Putative response regulator (SCO4230) in Streptomyces coelicolor

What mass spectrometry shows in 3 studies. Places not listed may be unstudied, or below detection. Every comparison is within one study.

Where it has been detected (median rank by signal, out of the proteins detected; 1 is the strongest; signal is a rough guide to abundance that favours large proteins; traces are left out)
cultured cells	no. 430 of 1900 (2 studies, 270 to 590)

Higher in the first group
mycelium of Streptomyces coelicolor M145 from batch fermentations | 41 h vs 29 h after inoculation (after vs before phosphate depletion) | 3.5x (n=3)
mycelium of Streptomyces coelicolor M1152 from batch fermentations | 65 h vs 33 h after inoculation (after vs before phosphate depletion) | 11x (n=3)

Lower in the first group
mycelium of Streptomyces coelicolor M1152 from batch fermentations vs mycelium of Streptomyces coelicolor M145 from batch fermentations | M1152 vs M145 at 33 h after inoculation | 3x (n=3)
Streptomyces coelicolor colonies grown on SFM agar | strain 2H1I vs wild type | 1.7x (n=3)